**Negative-mode plasma metabolites in women with ER+/HER2- breast cancer before neoadjuvant fulvestrant**

Lithium-heparin blood plasma was collected from women with ER-positive, HER2-negative primary breast cancer at enrolment in a neoadjuvant trial, before they began four months of fulvestrant alone. Fulvestrant is a selective estrogen receptor degrader given by intramuscular injection. Metabolites were extracted with cold methanol, acetonitrile and water and profiled by untargeted reversed-phase LC-MS in negative ion mode.

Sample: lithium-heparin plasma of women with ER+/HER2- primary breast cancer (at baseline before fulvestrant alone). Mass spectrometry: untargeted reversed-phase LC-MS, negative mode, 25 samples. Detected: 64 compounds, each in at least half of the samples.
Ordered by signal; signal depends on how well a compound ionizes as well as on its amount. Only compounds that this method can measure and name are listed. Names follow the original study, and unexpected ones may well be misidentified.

| rank | compound |
| --- | --- |
| 1 | FA 18:1 |
| 2 | Linoleic acid |
| 3 | Palmitic acid |
| 4 | Stearic acid |
| 5 | Glucose |
| 6 | Uric acid |
| 7 | Lactic acid |
| 8 | FA 16:1 |
| 9 | Myristic acid |
| 10 | alpha-Linolenic acid |
| 11 | Citric acid |
| 12 | Arachidonic acid |
| 13 | Docosahexaenoic acid |
| 14 | Lauric acid |
| 15 | Glycolic acid |
| 16 | Capric acid |
| 17 | 3-Sulfocatechol |
| 18 | Phosphate |
| 19 | FA 14:1 |
| 20 | Pyruvic acid |
| 21 | Dihomo-gamma-linolenic acid |
| 22 | Docosapentaenoic acid |
| 23 | Rhamnose |
| 24 | Cystine |
| 25 | EPA |
| 26 | UDP |
| 27 | Dehydroascorbic acid |
| 28 | Caprylic acid |
| 29 | 5-Hydroxyisouric acid |
| 30 | Glutamic acid |
| 31 | Glyceraldehyde 3-phosphate or Dihydroxyacetone phosphate |
| 32 | Ribose |
| 33 | 5-Oxoproline |
| 34 | Dodecanedioic acid |
| 35 | Asparagine |
| 36 | Bilirubin |
| 37 | Hypoxanthine |
| 38 | Malic acid |
| 39 | 4-Pyridoxic acid |
| 40 | gamma-Glutamylglutamine |
| 41 | S1P |
| 42 | Thymidine |
| 43 | 2-Hydroxyglutaric acid or Citramalic acid |
| 44 | Inosine |
| 45 | 5,6-Dihydrothymine |
| 46 | N-Acetylornithine |
| 47 | Succinic acid |
| 48 | Maltose |
| 49 | Sphinganine 1-phosphate |
| 50 | Phosphoethanolamine |
| 51 | Aspartic acid |
| 52 | Pyrophosphate |
| 53 | Heptanoic acid |
| 54 | Pantothenol |
| 55 | Glycerol 3-phosphate |
| 56 | Tetrahydrofolic acid |
| 57 | 5-Hydroxyindoleacetic acid |
| 58 | S-Glutathionylcysteine |
| 59 | 2-Oxoglutaramic acid |
| 60 | Ribose 1-phosphate |
| 61 | S-Lactoylglutathione |
| 62 | gamma-Glutamylalanine |
| 63 | 2',3'-Cyclic CMP |
| 64 | dTMP |

Free fatty acids give the largest peaks, led by oleic, linoleic and palmitic acids, followed by glucose, uric acid and lactate, as expected for circulating plasma. Peak areas reflect ionization efficiency as well as concentration, so ranks between different compounds are only a rough guide to their relative amounts. Diet-derived compounds such as rhamnose and 3-sulfocatechol also appear.